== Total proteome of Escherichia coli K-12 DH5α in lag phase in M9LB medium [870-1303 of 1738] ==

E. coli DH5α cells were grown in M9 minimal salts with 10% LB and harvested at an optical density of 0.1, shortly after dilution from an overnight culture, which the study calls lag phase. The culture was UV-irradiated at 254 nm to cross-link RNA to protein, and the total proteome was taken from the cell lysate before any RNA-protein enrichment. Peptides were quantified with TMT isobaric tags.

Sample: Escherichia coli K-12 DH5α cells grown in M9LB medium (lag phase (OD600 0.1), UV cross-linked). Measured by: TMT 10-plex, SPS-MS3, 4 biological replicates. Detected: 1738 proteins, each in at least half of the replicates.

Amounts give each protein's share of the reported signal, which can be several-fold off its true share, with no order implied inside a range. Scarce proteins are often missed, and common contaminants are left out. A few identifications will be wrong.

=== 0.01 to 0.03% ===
Gene name	Description
acrB	Multidrug efflux pump subunit AcrB
acs	Acetyl-coenzyme A synthetase
aidB	Putative acyl-CoA dehydrogenase AidB
alsB	D-allose-binding periplasmic protein
amiB	N-acetylmuramoyl-L-alanine amidase AmiB
ampC	Beta-lactamase
amyA	Cytoplasmic alpha-amylase
ansA	L-asparaginase 1
apaH	Bis(5'-nucleosyl)-tetraphosphatase [symmetrical]
arcB	Aerobic respiration control sensor protein ArcB
argA	Amino-acid acetyltransferase
argB	Acetylglutamate kinase
argE	Acetylornithine deacetylase
aroE	Shikimate dehydrogenase (NADP(+))
artP	Arginine transport ATP-binding protein ArtP
atpC	ATP synthase epsilon chain
avtA	Valine--pyruvate aminotransferase
azoR	FMN-dependent NADH:quinone oxidoreductase
baeR	Transcriptional regulatory protein BaeR
bepA	Beta-barrel assembly-enhancing protease
bfr	Bacterioferritin
bioD1	ATP-dependent dethiobiotin synthetase BioD 1
bioD2	ATP-dependent dethiobiotin synthetase BioD 2
birA	Bifunctional ligase/repressor BirA
bisC	Biotin sulfoxide reductase
blc	Outer membrane lipoprotein Blc
cca	Multifunctional CCA protein
chaB	Putative cation transport regulator ChaB
cmoB	tRNA U34 carboxymethyltransferase
cnoX	Chaperedoxin
coaBC	Coenzyme A biosynthesis bifunctional protein CoaBC
cobB	NAD-dependent protein deacylase
cohE	Prophage repressor CohE
copA	Copper-exporting P-type ATPase
corA	Magnesium transport protein CorA
cra	Catabolite repressor/activator
cspB	Cold shock-like protein CspB
csrA	Carbon storage regulator
cueO	Multicopper oxidase CueO
curA	NADPH-dependent curcumin reductase
cutC	PF03932 family protein CutC
cysA	Sulfate/thiosulfate import ATP-binding protein CysA
cysC	Adenylyl-sulfate kinase
dacB	D-alanyl-D-alanine carboxypeptidase DacB
dam	DNA adenine methylase
dapF	Diaminopimelate epimerase
dcd	dCTP deaminase
dcm	DNA-cytosine methyltransferase
dedD	Cell division protein DedD
degS	Serine endoprotease DegS
dgoR	Galactonate operon transcriptional repressor
dhaK	PEP-dependent dihydroxyacetone kinase, dihydroxyacetone-binding subunit DhaK
dhaL	PEP-dependent dihydroxyacetone kinase, ADP-binding subunit DhaL
djlA	Co-chaperone protein DjlA
dnaC	Replicative helicase loader DnaC
dnaG	DNA primase
dolP	Outer membrane lipoprotein DolP
dsbG	Thiol:disulfide interchange protein DsbG
dut	Deoxyuridine 5'-triphosphate nucleotidohydrolase
dxr	1-deoxy-D-xylulose 5-phosphate reductoisomerase
elaA	Protein ElaA
emrA	Multidrug export protein EmrA
emtA	Endo-type membrane-bound lytic murein transglycosylase A
entC	Isochorismate synthase EntC
entF	Enterobactin synthase component F
epmB	L-lysine 2,3-aminomutase
eptC	Phosphoethanolamine transferase EptC
erfK	Probable L,D-transpeptidase ErfK/SrfK
evgA	DNA-binding transcriptional activator EvgA
exbB	Biopolymer transport protein ExbB
exbD	Biopolymer transport protein ExbD
exuR	Exu regulon transcriptional regulator
fabR	HTH-type transcriptional repressor FabR
fabY	Probable acyltransferase FabY
fdnG	Formate dehydrogenase, nitrate-inducible, major subunit
fdoH	Formate dehydrogenase-O iron-sulfur subunit
fdx	2Fe-2S ferredoxin
fepB	Ferric enterobactin-binding periplasmic protein FepB
fimC	Chaperone protein FimC
folA	Dihydrofolate reductase
folP	Dihydropteroate synthase
folX	Dihydroneopterin triphosphate 2'-epimerase
frdB	Fumarate reductase iron-sulfur subunit
fre	NAD(P)H-flavin reductase
ftsK	DNA translocase FtsK
ftsQ	Cell division protein FtsQ
ftsX	Cell division protein FtsX
gadB	Glutamate decarboxylase beta
galK	Galactokinase
galT	Galactose-1-phosphate uridylyltransferase
gatA	PTS system galactitol-specific EIIA component
gatZ	D-tagatose-1,6-bisphosphate aldolase subunit GatZ
ghrA	Glyoxylate/hydroxypyruvate reductase A
glgB	1,4-alpha-glucan branching enzyme GlgB
glnE	Bifunctional glutamine synthetase adenylyltransferase/adenylyl-removing enzyme
glnQ	Glutamine transport ATP-binding protein GlnQ
gloA	Lactoylglutathione lyase
gloB	Hydroxyacylglutathione hydrolase GloB
gloC	Hydroxyacylglutathione hydrolase GloC
glpR	Glycerol-3-phosphate regulon repressor
glpX	Fructose-1,6-bisphosphatase 1 class 2
gltL	Glutamate/aspartate import ATP-binding protein GltL
gltP	Proton/glutamate-aspartate symporter
gmhB	D-glycero-beta-D-manno-heptose-1,7-bisphosphate 7-phosphatase
gnsB	Protein GnsB
gph	Phosphoglycolate phosphatase
gpmB	Probable phosphoglycerate mutase GpmB
gpt	Xanthine-guanine phosphoribosyltransferase
greB	Transcription elongation factor GreB
gsiA	Glutathione import ATP-binding protein GsiA
gutQ	Arabinose 5-phosphate isomerase GutQ
hcxB	Hydroxycarboxylate dehydrogenase B
hemC	Porphobilinogen deaminase
hemF	Oxygen-dependent coproporphyrinogen-III oxidase
hemY	Protein HemY
hinT	Purine nucleoside phosphoramidase
hsdS	Type I restriction enzyme EcoKI specificity subunit
hslO	33 kDa chaperonin
hslR	Heat shock protein 15
htpX	Protease HtpX
hxpB	Hexitol phosphatase B
hyaA	Hydrogenase-1 small chain
hyaB	Hydrogenase-1 large chain
hybC	Hydrogenase-2 large chain
iadA	Isoaspartyl dipeptidase
ibaG	Acid stress protein IbaG
iclR	Transcriptional repressor IclR
iscX	Protein IscX
ispA	Farnesyl diphosphate synthase
ispB	Octaprenyl diphosphate synthase
ispF	2-C-methyl-D-erythritol 2,4-cyclodiphosphate synthase
ivy	Inhibitor of vertebrate lysozyme
kdsC	3-deoxy-D-manno-octulosonate 8-phosphate phosphatase KdsC
lamB	Maltoporin
lexA	LexA repressor
lldD	L-lactate dehydrogenase
loiP	Metalloprotease LoiP
lolD	Lipoprotein-releasing system ATP-binding protein LolD
lplA	Lipoate-protein ligase A
lpoB	Penicillin-binding protein activator LpoB
lpxC	UDP-3-O-acyl-N-acetylglucosamine deacetylase
lpxD	UDP-3-O-(3-hydroxymyristoyl)glucosamine N-acyltransferase
lpxM	Lipid A biosynthesis myristoyltransferase
lrhA	Probable HTH-type transcriptional regulator LrhA
lysC	Lysine-sensitive aspartokinase 3
mak	Fructokinase
malE	Maltose/maltodextrin-binding periplasmic protein
malQ	4-alpha-glucanotransferase
malY	Protein MalY
mdoB	Phosphoglycerol transferase I
mdoH	Glucans biosynthesis glucosyltransferase H
metC	Cystathionine beta-lyase MetC
metN	Methionine import ATP-binding protein MetN
mglB	D-galactose/methyl-galactoside binding periplasmic protein MglB
mgsA	Methylglyoxal synthase
miaA	tRNA dimethylallyltransferase
minE	Cell division topological specificity factor
mlaD	Intermembrane phospholipid transport system binding protein MlaD
mlaF	Intermembrane phospholipid transport system ATP-binding protein MlaF
mltA	Membrane-bound lytic murein transglycosylase A
mltG	Endolytic murein transglycosylase
mnaT	L-amino acid N-acyltransferase MnaT
mnmE	tRNA modification GTPase MnmE
modE	DNA-binding transcriptional dual regulator ModE
moeA	Molybdopterin molybdenumtransferase
mppA	Periplasmic murein peptide-binding protein MppA
mrcA	Penicillin-binding protein 1A
mrdA	Peptidoglycan D,D-transpeptidase MrdA
mreC	Cell shape-determining protein MreC
msrA	Peptide methionine sulfoxide reductase MsrA
msrB	Peptide methionine sulfoxide reductase MsrB
msrC	Free methionine-R-sulfoxide reductase
msrP	Protein-methionine-sulfoxide reductase catalytic subunit MsrP
mtnN	5'-methylthioadenosine/S-adenosylhomocysteine nucleosidase
mug	G/U mismatch-specific DNA glycosylase
murB	UDP-N-acetylenolpyruvoylglucosamine reductase
murF	UDP-N-acetylmuramoyl-tripeptide--D-alanyl-D-alanine ligase
murG	UDP-N-acetylglucosamine--N-acetylmuramyl-(pentapeptide) pyrophosphoryl-undecaprenol N-acetylglucosamine transferase
mutL	DNA mismatch repair protein MutL
mutS	DNA mismatch repair protein MutS
nadC	Nicotinate-nucleotide pyrophosphorylase [carboxylating]
nadK	NAD kinase
nagC	DNA-binding transcriptional dual regulator NagC
nei	Endonuclease 8
nfi	Endonuclease V
nfo	Endonuclease 4
nfsA	Oxygen-insensitive NADPH nitroreductase
nikR	Nickel-responsive regulator
nlpE	Lipoprotein NlpE
nlpI	Lipoprotein NlpI
nnr	Bifunctional NAD(P)H-hydrate repair enzyme Nnr
nudC	NAD-capped RNA hydrolase NudC
nudE	ADP compounds hydrolase NudE
nudF	ADP-ribose pyrophosphatase
nuoE	NADH-quinone oxidoreductase subunit E
oppD	Oligopeptide transport ATP-binding protein OppD
otsB	Trehalose-6-phosphate phosphatase
panE	2-dehydropantoate 2-reductase
pbpG	D-alanyl-D-alanine endopeptidase
pcm	Protein-L-isoaspartate O-methyltransferase
phoB	Phosphate regulon transcriptional regulatory protein PhoB
phoP	Transcriptional regulatory protein PhoP
phoU	Phosphate-specific transport system accessory protein PhoU
pldA	Phospholipase A1
pliG	Inhibitor of g-type lysozyme
pncA	Nicotinamidase
pntB	NAD(P) transhydrogenase subunit beta
potA	Spermidine/putrescine import ATP-binding protein PotA
ppiA	Peptidyl-prolyl cis-trans isomerase A
ppnN	Pyrimidine/purine nucleotide 5'-monophosphate nucleosidase
ppnP	Pyrimidine/purine nucleoside phosphorylase
ppx	Exopolyphosphatase
pqiB	Intermembrane transport protein PqiB
prfA	Peptide chain release factor RF1
prmA	Ribosomal protein L11 methyltransferase
proP	Proline/betaine transporter
proX	Glycine betaine/proline betaine-binding periplasmic protein
proXp-y	Multifunctional Ser/Thr-tRNA deacylase ProXp-y
psiF	Phosphate starvation-inducible protein PsiF
pstB	Phosphate import ATP-binding protein PstB
ptsN	Nitrogen regulatory protein
ptsP	Phosphoenolpyruvate-dependent phosphotransferase system
purN	Phosphoribosylglycinamide formyltransferase
purR	HTH-type transcriptional repressor PurR
pyrE	Orotate phosphoribosyltransferase
pyrI	Aspartate carbamoyltransferase regulatory chain
qmcA	Protein QmcA
queA	S-adenosylmethionine:tRNA ribosyltransferase-isomerase
queC	7-cyano-7-deazaguanine synthase
raiA	Ribosome-associated inhibitor A
rarA	Replication-associated recombination protein A
rbfA	30S ribosome-binding factor
rbsD	D-ribose pyranase
rbsK	Ribokinase
rcnB	Nickel/cobalt homeostasis protein RcnB
rcsF	Outer membrane lipoprotein RcsF
recJ	Single-stranded-DNA-specific exonuclease RecJ
rfbC	dTDP-4-dehydrorhamnose 3,5-epimerase
rffG	dTDP-glucose 4,6-dehydratase 2
ribB	3,4-dihydroxy-2-butanone 4-phosphate synthase
ribE	6,7-dimethyl-8-ribityllumazine synthase
ribF	Bifunctional riboflavin kinase/FMN adenylyltransferase
rimJ	[Ribosomal protein uS5]-alanine N-acetyltransferase
rlhA	23S rRNA 5-hydroxycytidine C2501 synthase
rlmB	23S rRNA (guanosine-2'-O-)-methyltransferase RlmB
rlmD	23S rRNA (uracil(1939)-C(5))-methyltransferase RlmD
rlmF	Ribosomal RNA large subunit methyltransferase F
rlmG	Ribosomal RNA large subunit methyltransferase G
rnpA	Ribonuclease P protein component
rob	Right origin-binding protein
rpmI	Large ribosomal subunit protein bL35
rpoN	RNA polymerase sigma-54 factor
rseB	Sigma-E factor regulatory protein RseB
rseP	Regulator of sigma-E protease RseP
rsfS	Ribosomal silencing factor RsfS
rsgA	Small ribosomal subunit biogenesis GTPase RsgA
rsmA	Ribosomal RNA small subunit methyltransferase A
rsmB	Ribosomal RNA small subunit methyltransferase B
rsmC	Ribosomal RNA small subunit methyltransferase C
rsmD	Ribosomal RNA small subunit methyltransferase D
rsmE	Ribosomal RNA small subunit methyltransferase E
rsmG	Ribosomal RNA small subunit methyltransferase G
rsmH	Ribosomal RNA small subunit methyltransferase H
rsxG	Ion-translocating oxidoreductase complex subunit G
ruvA	Holliday junction branch migration complex subunit RuvA
ruvB	Holliday junction branch migration complex subunit RuvB
sad	Succinate semialdehyde dehydrogenase [NAD(P)+] Sad
sbmC	DNA gyrase inhibitor
sdaB	L-serine dehydratase 2
secF	Protein translocase subunit SecF
secY	Protein translocase subunit SecY
serB	Phosphoserine phosphatase
smrB	Ribosome rescue factor SmrB
sodC	Superoxide dismutase [Cu-Zn]
speC	Constitutive ornithine decarboxylase
speG	Spermidine N(1)-acetyltransferase
sseB	Protein SseB
sufB	Iron-sulfur cluster assembly protein SufB
sufC	Probable ATP-dependent transporter SufC
surE	5'/3'-nucleotidase SurE
tamA	Translocation and assembly module subunit TamA
tamB	Translocation and assembly module subunit TamB
tatA	Sec-independent protein translocase protein TatA
tauA	Taurine-binding periplasmic protein
tcyP	L-cystine transporter TcyP
tehB	Tellurite methyltransferase
thyA	Thymidylate synthase
tolR	Tol-Pal system protein TolR
topB	DNA topoisomerase 3
trkA	Trk system potassium uptake protein TrkA
trmD	tRNA (guanine-N(1)-)-methyltransferase
truA	tRNA pseudouridine synthase A
tsaB	tRNA threonylcarbamoyladenosine biosynthesis protein TsaB
tsaC	Threonylcarbamoyl-AMP synthase
tsaE	tRNA threonylcarbamoyladenosine biosynthesis protein TsaE
tus	DNA replication terminus site-binding protein
tusE	Sulfurtransferase TusE
ubiD	3-octaprenyl-4-hydroxybenzoate carboxy-lyase
ubiH	2-octaprenyl-6-methoxyphenol hydroxylase
ulaR	HTH-type transcriptional regulator UlaR
uspD	Universal stress protein D
uvrY	Response regulator UvrY
uxaC	Uronate isomerase
uxuB	D-mannonate oxidoreductase
waaG	Lipopolysaccharide glucosyltransferase WaaG
waaU	Putative lipopolysaccharide heptosyltransferase 4
waaY	Lipopolysaccharide core heptose(II) kinase WaaY
wbbJ	Putative lipopolysaccharide biosynthesis O-acetyl transferase WbbJ
wecB	UDP-N-acetylglucosamine 2-epimerase
wecC	UDP-N-acetyl-D-mannosamine dehydrogenase
wecG	UDP-N-acetyl-D-mannosaminuronic acid transferase
wzzE	ECA polysaccharide chain length modulation protein
xseB	Exodeoxyribonuclease 7 small subunit
yaaA	DNA-binding and peroxide stress resistance protein YaaA
yacG	DNA gyrase inhibitor YacG
yafV	Omega-amidase YafV
yaiW	Uncharacterized protein YaiW
yajG	Uncharacterized lipoprotein YajG
yajL	Protein/nucleic acid deglycase 3
ybaK	Cys-tRNA(Pro)/Cys-tRNA(Cys) deacylase YbaK
ybbO	Uncharacterized oxidoreductase YbbO
ybcJ	Putative RNA-binding protein YbcJ
ybeD	UPF0250 protein YbeD
ybeL	Uncharacterized protein YbeL
ybgS	Uncharacterized protein YbgS
ybhA	Pyridoxal phosphate phosphatase YbhA
ybhG	UPF0194 membrane protein YbhG
ybhP	Uncharacterized protein YbhP
ybiV	Sugar phosphatase YbiV
ybjQ	UPF0145 protein YbjQ
ycbB	Probable L,D-transpeptidase YcbB
yccJ	Uncharacterized protein YccJ
yccU	Uncharacterized protein YccU
ycdY	Chaperone protein YcdY
yceB	Uncharacterized lipoprotein YceB
yceF	7-methyl-GTP pyrophosphatase
yceH	UPF0502 protein YceH
yceI	Protein YceI
ycfH	Uncharacterized metal-dependent hydrolase YcfH
ycgL	Protein YcgL
ycgM	Oxaloacetate tautomerase YcgM
yciA	Acyl-CoA thioester hydrolase YciA
yciE	Protein YciE
yciG	Uncharacterized protein YciG
yciH	Uncharacterized protein YciH
yciI	Protein YciI
yciN	Protein YciN
yciO	Uncharacterized protein YciO
yciT	Uncharacterized HTH-type transcriptional regulator YciT
ydbK	Probable pyruvate-flavodoxin oxidoreductase
ydcF	Protein YdcF
ydcS	Bifunctional polyhydroxybutyrate synthase / ABC transporter periplasmic binding protein
ydfZ	Putative selenoprotein YdfZ
ydhQ	Protein YdhQ
yeaE	Methylglyoxal reductase YeaE
yeaO	Uncharacterized protein YeaO
yecA	Uncharacterized protein YecA
yedP	Mannosyl-3-phosphoglycerate phosphatase
yeeZ	Protein YeeZ
yegD	Uncharacterized chaperone protein YegD
yegU	Uncharacterized protein YegU
yeiR	Zinc chaperone YeiR
yfcE	Phosphodiesterase YfcE
yfcF	Glutathione S-transferase YfcF
yfcG	Disulfide-bond oxidoreductase YfcG
yfcH	Epimerase family protein YfcH
yfdH	Prophage bactoprenol glucosyl transferase homolog
yfeY	Uncharacterized protein YfeY
yfgJ	Uncharacterized protein YfgJ
yfgM	Ancillary SecYEG translocon subunit
ygdI	Uncharacterized lipoprotein YgdI
yggL	Uncharacterized protein YggL
yggN	Uncharacterized protein YggN
yhaJ	Probable HTH-type transcriptional regulator YhaJ
yhbO	Protein/nucleic acid deglycase 2
yhbS	Uncharacterized N-acetyltransferase YhbS
yhbW	Luciferase-like monooxygenase
yhbY	RNA-binding protein YhbY
yheO	Uncharacterized protein YheO
yhfA	Protein YhfA
yhhM	Uncharacterized protein YhhM
yhjJ	Protein YhjJ
yibF	Uncharacterized GST-like protein YibF
yicH	AsmA family protein YicH
yidR	Uncharacterized protein YidR
yigB	5-amino-6-(5-phospho-D-ribitylamino)uracil phosphatase YigB
yigL	Pyridoxal phosphate phosphatase YigL
yihD	Protein YihD
yihI	Der GTPase-activating protein YihI
yihX	Alpha-D-glucose 1-phosphate phosphatase YihX
yiiM	Protein YiiM
yiiS	UPF0381 protein YiiS
yjbR	Uncharacterized protein YjbR
yjdC	HTH-type transcriptional regulator YjdC
yjgM	Uncharacterized N-acetyltransferase YjgM
yjgR	Uncharacterized protein YjgR
yjjU	Uncharacterized protein YjjU
yjjV	Uncharacterized metal-dependent hydrolase YjjV
yjjX	Inosine/xanthosine triphosphatase
ylaC	Inner membrane protein YlaC
ymdB	O-acetyl-ADP-ribose deacetylase
ynfB	UPF0482 protein YnfB
yniA	Probable ketoamine kinase YniA
ypfJ	Uncharacterized protein YpfJ
yqfB	N(4)-acetylcytidine amidohydrolase
yqgE	UPF0301 protein YqgE
yqgF	Putative pre-16S rRNA nuclease
yqjC	Protein YqjC
yqjI	Transcriptional regulator YqjI
yraR	Putative NAD(P)-binding protein YraR
yrfG	GMP/IMP nucleotidase YrfG
ysgA	Putative carboxymethylenebutenolidase
ytfQ	Galactofuranose-binding protein YtfQ
zapE	Cell division protein ZapE
zntA	Zinc/cadmium/lead-transporting P-type ATPase
zur	Zinc uptake regulation protein

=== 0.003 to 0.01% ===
Symbol	Protein
ftsI	Peptidoglycan D,D-transpeptidase FtsI
holC	DNA polymerase III subunit chi
menI	1,4-dihydroxy-2-naphthoyl-CoA hydrolase
mtfA	Mlc titration factor A
queD	6-carboxy-5,6,7,8-tetrahydropterin synthase
rihA	Pyrimidine-specific ribonucleoside hydrolase RihA
rimP	Ribosome maturation factor RimP
sufS	Cysteine desulfurase
tolQ	Tol-Pal system protein TolQ
trmH	tRNA (guanosine(18)-2'-O)-methyltransferase
ugpQ	Glycerophosphodiester phosphodiesterase, cytoplasmic
uspG	Universal stress protein UP12
ybaY	Uncharacterized lipoprotein YbaY
ybdK	Putative glutamate--cysteine ligase 2
ybjD	Uncharacterized protein YbjD
yciW	Uncharacterized protein YciW
ydhF	Oxidoreductase YdhF
zipA	Cell division protein ZipA